Title: PC 42:8

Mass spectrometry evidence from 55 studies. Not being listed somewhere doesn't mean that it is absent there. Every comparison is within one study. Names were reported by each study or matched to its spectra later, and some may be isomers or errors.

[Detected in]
- liver (Mus musculus) | 11 studies
- blood plasma (Homo sapiens) | 7 studies
- blood serum (Homo sapiens) | 4 studies
- blood plasma (Mus musculus) | 4 studies
- brain (Mus musculus) | 3 studies
- kidney (Mus musculus) | 3 studies
- skeletal muscle (Mus musculus) | 3 studies
- sciatic nerve (Mus musculus) | 3 studies
- retina (Mus musculus) | 2 studies
- blood serum (Mus musculus) | 2 studies
- blood plasma (Rattus norvegicus) | 2 studies
- cultured cells (Trypanosoma brucei brucei) | 2 studies
- skeletal muscle (Danio rerio) | 1 study
- HEK293 cells (Homo sapiens) | 1 study
- Huh7 cells (Homo sapiens) | 1 study
- GSC 8-11 cells (Homo sapiens) | 1 study
- prostate (Homo sapiens) | 1 study
- 22Rv1 cells (Homo sapiens) | 1 study
- hepatocytes (Homo sapiens) | 1 study
- A375 cells (Homo sapiens) | 1 study
- U2OS cells (Homo sapiens) | 1 study
- MIA PaCa-2 cells (Homo sapiens) | 1 study
- Hep3B cells (Homo sapiens) | 1 study
- HT-1080 cells (Homo sapiens) | 1 study
- adrenal gland (Mus musculus) | 1 study
- eye (Mus musculus) | 1 study
- small intestine (Mus musculus) | 1 study
- testis (Mus musculus) | 1 study
- dorsal root ganglion (Mus musculus) | 1 study
- epididymal adipose tissue (Mus musculus) | 1 study
- cerebral cortex (Mus musculus) | 1 study
- gastroesophageal junction (Mus musculus) | 1 study
- spinal cord (Mus musculus) | 1 study
- heart (Mus musculus) | 1 study
- heart ventricle (Mus musculus) | 1 study
- mPDAC1 cells (Mus musculus) | 1 study
- pancreatic cancer cells (Mus musculus) | 1 study
- supraspinatus muscle (Rattus norvegicus) | 1 study
- distal colon (Rattus norvegicus) | 1 study
- blood serum (Rattus norvegicus) | 1 study
- hippocampus (Rattus norvegicus) | 1 study
- gastrocnemius muscle (Rattus norvegicus) | 1 study
- heart (Rattus norvegicus) | 1 study
- kidney (Rattus norvegicus) | 1 study
- lung (Rattus norvegicus) | 1 study
- liver (Rattus norvegicus) | 1 study

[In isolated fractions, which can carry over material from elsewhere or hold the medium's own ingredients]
- skeletal muscle, mitochondria (Mus musculus) | 1 study
- gastrocnemius muscle, mitochondria (Rattus norvegicus) | 1 study

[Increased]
- serum of adult mice; TgLC vs TgL mice after tamoxifen, both fasted: 1.8x (n=4)
- serum of adult mice; fasted vs fed in TgL mice after tamoxifen: 2x (n=4)
- brain of 8-10 week old male C57BL/6J mice; Fads2 knockout vs wild type: 3.2x (n=3)
- liver of male C57BL/6J mice; aged (112 weeks) vs young (8 weeks): 1.6x (n=5)
- femoral muscle of male C57BL/6J mice; aged (112 weeks) vs young (8 weeks): 2.5x (n=5)
- testis of 8-10 week old male C57BL/6J mice; Fads2 knockout vs wild type: 2x (n=3)

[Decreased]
- blood plasma of adult male F344 rats; 8 weeks of endurance treadmill training vs 8 weeks sedentary control: 1.6x (n=5)
- blood plasma of 26-week-old female mice; alkylglycerol diet vs standard chow, in dilated cardiomyopathy: 1.9x (n=7)
- blood plasma of 26-week-old female mice; alkylglycerol diet vs standard chow, in non-transgenic mice: 2.2x (n=11)
- blood plasma of 26-week-old male mice; alkylglycerol diet vs standard chow, in dilated cardiomyopathy: 1.7x (n=8)
- cultured bloodstream-form Trypanosoma brucei brucei strain 427 cells; MMV688279 (0.5 µM, 5 h) vs DMSO: 1.5x (n=4)
- cultured bloodstream-form Trypanosoma brucei brucei strain 427 cells; MMV689028 (0.5 µM, 5 h) vs DMSO: 1.6x (n=4)
- cultured bloodstream-form Trypanosoma brucei brucei strain 427 cells; MMV689029 (0.5 µM, 5 h) vs DMSO: 1.5x (n=4)
- distal colon of rats; fish oil vs no fish oil, with tumor: 2.5x (n=3)
- ventricles of 26-week-old male mice; alkylglycerol diet vs standard chow, in dilated cardiomyopathy: 1.5x (n=8)
- human Hep3B cells expressing wild-type PNPLA3; oleic acid (24 h) vs basal medium, in wild-type PNPLA3 cells: 2.8x (n=12)
- human Hep3B cells expressing PNPLA3(I148M); oleic acid (24 h) vs basal medium, in PNPLA3(I148M) cells: 3.2x (n=12)
- cultured primary human hepatocytes; fatty acid-enriched medium vs untreated: 1.6x (n=4)
- KrasG12D; Trp53-null mouse pancreatic ductal adenocarcinoma cells (mPDAC1) cultured in RPMI-1640; lipid-depleted vs lipid-replete serum, in RPMI: 3.2x (n=3)
- KrasG12D; Trp53-null mouse pancreatic ductal adenocarcinoma cells (mPDAC1) cultured in TIFM supplemented with 1.149 mM arginine; lipid-depleted vs lipid-replete serum, in TIFM + arginine: 1.6x (n=3)
- spinal cord of Plp1-iCKO-Myrf mice; Cre-positive (Myrf loss) vs Cre-negative, 12 weeks after tamoxifen: 1.8x (n=5)
- spinal cord of Plp1-iCKO-Myrf mice; Cre-positive (Myrf loss) vs Cre-negative, 18 weeks after tamoxifen: 1.6x (n=8)
- left supraspinatus muscle of rats; 10 days after rotator cuff tear vs before tear: 2.3x (n=5)
- left supraspinatus muscle of rats; 30 days after rotator cuff tear vs before tear: 2.6x (n=5)
- left supraspinatus muscle of rats; 60 days after rotator cuff tear vs before tear: 2.6x (n=5)